Title: NCU02742 Uncharacterized protein, Neurospora crassa [Q7SGA8]

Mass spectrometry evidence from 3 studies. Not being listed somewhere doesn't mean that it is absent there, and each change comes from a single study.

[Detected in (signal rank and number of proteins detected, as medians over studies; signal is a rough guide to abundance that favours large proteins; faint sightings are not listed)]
• conidia  #440 of 3600 (1 study)
• mycelium  #860 of 3600 (1 study)
• cultured cells  #1100 of 3200 (2 studies, 860 to 1300)